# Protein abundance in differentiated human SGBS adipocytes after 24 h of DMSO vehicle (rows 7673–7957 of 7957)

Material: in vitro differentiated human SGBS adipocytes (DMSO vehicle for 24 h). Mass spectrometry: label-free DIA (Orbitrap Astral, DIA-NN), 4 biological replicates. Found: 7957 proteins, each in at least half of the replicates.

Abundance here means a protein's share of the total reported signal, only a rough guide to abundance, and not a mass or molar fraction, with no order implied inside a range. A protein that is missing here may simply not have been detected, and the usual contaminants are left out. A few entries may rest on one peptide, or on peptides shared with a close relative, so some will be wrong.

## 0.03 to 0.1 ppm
Protein ABHD13 (ABHD13); Activin receptor type-1-like (ACVRL1); Kynurenine formamidase (AFMID); Alkylglycerol monooxygenase (AGMO); Aldo-keto reductase family 1 member D1 (AKR1D1); Ankyrin repeat and SAM domain-containing protein 6 (ANKS6); Protein ARMCX6 (ARMCX6); V-type proton ATPase subunit G 2 (ATP6V1G2); B-cell CLL/lymphoma 7 protein family member B (BCL7B); Bifunctional apoptosis regulator (BFAR); Complement C1q tumor necrosis factor-related protein 1 (C1QTNF1); Synaptic plasticity regulator PANTS (C22orf39); Calcitonin gene-related peptide type 1 receptor (CALCRL); Coiled-coil domain-containing protein 12 (CCDC12); Coiled-coil domain-containing protein 8 (CCDC8); Coiled-coil domain-containing protein 97 (CCDC97).
CD99 antigen-like protein 2 (CD99L2); Cyclin-dependent kinase-like 5 (CDKL5); E3 ubiquitin-protein ligase CHFR (CHFR); Cysteine-rich hydrophobic domain-containing protein 2 (CHIC2); Chondroitin sulfate synthase 3 (CHSY3); Cip1-interacting zinc finger protein (CIZ1); E3 ubiquitin-protein ligase COP1 (COP1); Alpha-crystallin A chain (CRYAA); Dynein axonemal assembly factor 9 (DNAAF9); Erythroid differentiation-related factor 1 (EDRF1); Early estrogen-induced gene 1 protein (EEIG1); ETS-related transcription factor Elf-1 (ELF1); Endosome-associated-trafficking regulator 1 (ENTR1); Transcription factor ETV6 (ETV6); FK506-binding protein-like (FKBPL); Gliomedin (GLDN).
Vasculin-like protein 1 (GPBP1L1); GDNF-inducible zinc finger protein 1 (GZF1); Histone deacetylase 5 (HDAC5); Protein HEG homolog 1 (HEG1); Protein HEXIM2 (HEXIM2); Homeobox protein Hox-C6 (HOXC6); Interferon regulatory factor 9 (IRF9); Transcription factor Jun (JUN); Kelch repeat and BTB domain-containing protein 4 (KBTBD4); BTB/POZ domain-containing protein KCTD2 (KCTD2); Krueppel-like factor 13 (KLF13); Kelch-like protein 8 (KLHL8); Ligand-dependent nuclear receptor-interacting factor 1 (LRIF1); Volume-regulated anion channel subunit LRRC8E (LRRC8E); Mitogen-activated protein kinase kinase kinase 3 (MAP3K3); MAP/microtubule affinity-regulating kinase 4 (MARK4).
Microspherule protein 1 (MCRS1); Mediator of RNA polymerase II transcription subunit 26 (MED26); Mitochondrial dynamics protein MID49 (MIEF2); Nucleus accumbens-associated protein 2 (NACC2); Alpha/beta-tubulin-N-acetyltransferase 9 (NAT9); Neurobeachin-like protein 2 (NBEAL2); Nuclear receptor coactivator 1 (NCOA1); NEDD4 family-interacting protein 2 (NDFIP2); Nuclear factor of activated T-cells, cytoplasmic 4 (NFATC4); Neurogenic locus notch homolog protein 1 (NOTCH1); Neuronal pentraxin receptor (NPTXR); Phosphatidylinositol N-acetylglucosaminyltransferase subunit A (PIGA); Phosphatidylinositol 4,5-bisphosphate 3-kinase catalytic subunit delta isoform (PIK3CD); Protein phosphatase 1H (PPM1H); PR domain zinc finger protein 10 (PRDM10); R3H domain-containing protein 4 (R3HDM4).
Cell cycle checkpoint control protein RAD9A (RAD9A); Regulatory factor X-associated protein (RFXAP); RWD domain-containing protein 3 (RWDD3); Sentrin-specific protease 1 (SENP1); Sentrin-specific protease 6 (SENP6); Splicing factor 3B subunit 5 (SF3B5); SH2 domain-containing protein 3C (SH2D3C); E3 ubiquitin-protein ligase SH3RF1 (SH3RF1); Src kinase-associated phosphoprotein 2 (SKAP2); Ski oncogene (SKI); Pre-mRNA-splicing factor SLU7 (SLU7); Mothers against decapentaplegic homolog 6 (SMAD6); snRNA-activating protein complex subunit 3 (SNAPC3); Protein sprouty homolog 3 (SPRY3); Protein phosphatase Slingshot homolog 2 (SSH2); Sulfotransferase 1B1 (SULT1B1).
STAGA complex 65 subunit gamma (SUPT7L); TBC1 domain family member 1 (TBC1D1); TBC1 domain family member 12 (TBC1D12); Tyrosyl-DNA phosphodiesterase 1 (TDP1); AP-4 complex accessory subunit Tepsin (TEPSIN); Tissue factor pathway inhibitor (TFPI); Transmembrane protein 183A (TMEM183A); DNA topoisomerase I, mitochondrial (TOP1MT); Transient receptor potential cation channel subfamily M member 7 (TRPM7); Ubiquitin-related modifier 1 (URM1); Protein N-lysine methyltransferase METTL21D (VCPKMT); WD repeat domain-containing protein 83 (WDR83); WD repeat and SOCS box-containing protein 2 (WSB2); Zinc finger protein 143 (ZNF143); Zinc finger protein 24 (ZNF24); Zinc finger protein 281 (ZNF281).
Zinc finger protein 384 (ZNF384); Zinc finger protein 414 (ZNF414); Zinc finger protein 428 (ZNF428); Zinc finger protein 524 (ZNF524).

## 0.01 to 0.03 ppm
Protein ABHD18 (ABHD18); Actin, cytoplasmic 1 (ACTB); Adhesion G protein-coupled receptor L4 (ADGRL4); Alpha-protein kinase 2 (ALPK2); AMP deaminase 3 (AMPD3); Adenine nucleotide translocase lysine N-methyltransferase (ANTKMT); AP-1 complex subunit sigma-3 (AP1S3); DNA dC->dU-editing enzyme APOBEC-3F (APOBEC3F); AT-rich interactive domain-containing protein 4B (ARID4B); AT-rich interactive domain-containing protein 5B (ARID5B); Beta-arrestin-2 (ARRB2); Axin-1 (AXIN1); BAR/IMD domain-containing adapter protein 2-like 1 (BAIAP2L1); Protein bicaudal D homolog 1 (BICD1); Peregrin (BRPF1); Uncharacterized protein C15orf39 (C15orf39); Uncharacterized protein C1orf159 (C1orf159); Uncharacterized protein C6orf132 (C6orf132); Carbonic anhydrase 4 (CA4).
Calcineurin-binding protein cabin-1 (CABIN1); Caspase-10 (CASP10); Coiled-coil domain-containing protein 186 (CCDC186); Cyclin-C (CCNC); Cyclin-Q (CCNQ); Cyclin-dependent kinase 2-associated protein 1 (CDK2AP1); Cell cycle exit and neuronal differentiation protein 1 (CEND1); Centromere protein C (CENPC); Centrosome-associated protein 350 (CEP350); CREB-binding protein (CREBBP); Carboxy-terminal domain RNA polymerase II polypeptide A small phosphatase 2 (CTDSP2); CTD small phosphatase-like protein 2 (CTDSPL2); Pre-mRNA-splicing factor CWC25 homolog (CWC25); Disheveled-associated activator of morphogenesis 2 (DAAM2); Integral membrane protein DGCR2/IDD (DGCR2); Protein Dr1 (DR1); tRNA-uridine aminocarboxypropyltransferase 1 (DTWD1); tRNA-dihydrouridine(20a/20b) synthase [NAD(P)+]-like (DUS4L); Exostosin-1 (EXT1).
Coagulation factor XIII A chain (F13A1); Fructose-1,6-bisphosphatase 1 (FBP1); F-box only protein 10 (FBXO10); F-box only protein 27 (FBXO27); F-box only protein 28 (FBXO28); Forkhead box protein K2 (FOXK2); Frataxin, mitochondrial (FXN); GAS2-like protein 3 (GAS2L3); GTP-binding protein GEM (GEM); Gap junction gamma-1 protein (GJC1); G patch domain-containing protein 4 (GPATCH4); G-protein coupled receptor-associated sorting protein 2 (GPRASP2); HAUS augmin-like complex subunit 5 (HAUS5); Hematopoietic lineage cell-specific protein (HCLS1); Homocysteine-responsive endoplasmic reticulum-resident ubiquitin-like domain member 2 protein (HERPUD2); HIRA-interacting protein 3 (HIRIP3); Homeobox protein Hox-A5 (HOXA5); Voltage-gated hydrogen channel 1 (HVCN1); Intraflagellar transport protein 43 homolog (IFT43).
KAT8 regulatory NSL complex subunit 3 (KANSL3); Histone acetyltransferase KAT2B (KAT2B); Voltage-gated potassium channel subunit beta-1 (KCNAB1); Kelch-like protein 12 (KLHL12); Kallikrein-15 (KLK15); Protein LIAT1 (LIAT1); Mitogen-activated protein kinase kinase kinase 11 (MAP3K11); Membrane-bound transcription factor site-1 protease (MBTPS1); Mediator of DNA damage checkpoint protein 1 (MDC1); Mediator of RNA polymerase II transcription subunit 8 (MED8); Menin (MEN1); MAX gene-associated protein (MGA); MIT domain-containing protein 1 (MITD1); Motile sperm domain-containing protein 1 (MOSPD1); Male-specific lethal 1 homolog (MSL1); NBPF family member NBPF26 (NBPF26); Nuclear receptor coactivator 6 (NCOA6); Enhancer of filamentation 1 (NEDD9); Endonuclease 8-like 2 (NEIL2).
Nuclear transcription factor Y subunit alpha (NFYA); Histone-lysine N-methyltransferase NSD3 (NSD3); NTF2-related export protein 1 (NXT1); Transmembrane prolyl 4-hydroxylase (P4HTM); Pre-B-cell leukemia transcription factor 3 (PBX3); Pecanex-like protein 3 (PCNX3); Platelet endothelial aggregation receptor 1 (PEAR1); Protein PHTF1 (PHTF1); Pleckstrin homology domain-containing family A member 4 (PLEKHA4); Pleckstrin homology domain-containing family G member 2 (PLEKHG2); Proline-rich protein 14 (PRR14); Prostaglandin E2 receptor EP3 subtype (PTGER3); Prostate tumor-overexpressed gene 1 protein (PTOV1); Pseudouridylate synthase PUS7L (PUS7L); RING finger and CHY zinc finger domain-containing protein 1 (RCHY1); Refilin-B (RFLNB); Inactive rhomboid protein 2 (RHBDF2); Rho-related GTP-binding protein RhoU (RHOU); Rhophilin-2 (RHPN2).
E3 ubiquitin-protein ligase RNF19A (RNF19A); E3 ubiquitin-protein ligase RNF34 (RNF34); RPA-interacting protein (RPAIN); Ribosomal RNA processing protein 36 homolog (RRP36); Stearoyl-CoA desaturase 5 (SCD5); Selenocysteine insertion sequence-binding protein 2 (SECISBP2); Sodium/bile acid cotransporter 7 (SLC10A7); Equilibrative nucleoside transporter 2 (SLC29A2); Zinc transporter ZIP1 (SLC39A1); Asc-type amino acid transporter 1 (SLC7A10); Sodium/calcium exchanger 1 (SLC8A1); Solute carrier organic anion transporter family member 3A1 (SLCO3A1); Syntaphilin (SNPH); Sterol regulatory element-binding protein 2 (SREBF2); Soluble scavenger receptor cysteine-rich domain-containing protein SSC5D (SSC5D); Transcription initiation factor TFIID subunit 8 (TAF8); TATA box-binding protein-like 1 (TBPL1); Transcription factor Dp-1 (TFDP1); Transmembrane protein 150A (TMEM150A).
Zinc finger protein RFP (TRIM27); Tripartite motif-containing protein 59 (TRIM59); E3 ubiquitin-protein ligase TRIM8 (TRIM8); TSC22 domain family protein 1 (TSC22D1); UL16-binding protein 3 (ULBP3); Serine/threonine-protein kinase ULK4 (ULK4); Ubiquitin carboxyl-terminal hydrolase 35 (USP35); Uronyl 2-sulfotransferase (UST); Vascular endothelial zinc finger 1 (VEZF1); Vacuolar protein sorting-associated protein 37D (VPS37D); WD repeat-containing protein WRAP73 (WRAP73); Zinc finger and BTB domain-containing protein 11 (ZBTB11); Palmitoyltransferase ZDHHC12 (ZDHHC12); Zinc finger protein with KRAB and SCAN domains 8 (ZKSCAN8); Zinc finger protein 358 (ZNF358); Zinc finger protein 574 (ZNF574); E3 ubiquitin-protein ligase ZNRF2 (ZNRF2).

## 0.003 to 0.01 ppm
A disintegrin and metalloproteinase with thrombospondin motifs 7 (ADAMTS7); Anaphase-promoting complex subunit 11 (ANAPC11); Angiogenin (ANG); Coiled-coil domain-containing protein 28B (CCDC28B); Cyclin-L2 (CCNL2); T-cell surface protein tactile (CD96); Centrosomal protein of 192 kDa (CEP192); Centrosome-associated protein CEP250 (CEP250); Collagen alpha-1(II) chain (COL2A1); DET1 homolog (DET1); BRCA2-interacting transcriptional repressor EMSY (EMSY).
Oxaloacetate tautomerase FAHD2B, mitochondrial (FAHD2B); Protein FAM193B (FAM193B); Follistatin-related protein 3 (FSTL3); GATA zinc finger domain-containing protein 1 (GATAD1); Transcription factor IIIA (GTF3A); Histamine H1 receptor (HRH1); Hyccin 2 (HYCC2); Insulin-like growth factor 1 (IGF1); KAT8 regulatory NSL complex subunit 1 (KANSL1); Krueppel-like factor 10 (KLF10); Transcription factor MafG (MAFG).
Multiple epidermal growth factor-like domains protein 9 (MEGF9); tRNA N(3)-cytidine methyltransferase METTL6 (METTL6); MLX-interacting protein (MLXIP); Negative regulator of P-body association (NBDY); Neuroligin-2 (NLGN2); Oxytocin receptor (OXTR); Poly [ADP-ribose] polymerase 2 (PARP2); Podocalyxin (PODXL); Protein phosphatase 1 regulatory subunit 3E (PPP1R3E); Inactive tyrosine-protein kinase PRAG1 (PRAG1); PR domain zinc finger protein 2 (PRDM2).
E3 ubiquitin-protein ligase RNF169 (RNF169); E3 ubiquitin-protein ligase SH3RF3 (SH3RF3); Solute carrier family 49 member A3 (SLC49A3); SWI/SNF-related matrix-associated actin-dependent regulator of chromatin subfamily D member 1 (SMARCD1); Sp110 nuclear body protein (SP110); tRNA:m(4)X modification enzyme TRM13 homolog (TRMT13); Probable tRNA (uracil-O(2)-)-methyltransferase (TRMT44); Testis-specific Y-encoded-like protein 4 (TSPYL4); Serine/threonine-protein kinase VRK3 (VRK3); YEATS domain-containing protein 2 (YEATS2); Zinc finger and BTB domain-containing protein 3 (ZBTB3).
Palmitoyltransferase ZDHHC14 (ZDHHC14); Zinc finger protein 827 (ZNF827).

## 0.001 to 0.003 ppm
Cell growth regulator with RING finger domain protein 1 (CGRRF1); Chromatin accessibility complex protein 1 (CHRAC1); Band 4.1-like protein 4B (EPB41L4B); OTU domain-containing protein 3 (OTUD3); Telomere-associated protein RIF1 (RIF1); T-box transcription factor TBX3 (TBX3); RING finger protein 37 (UBOX5); Zinc finger matrin-type protein 3 (ZMAT3).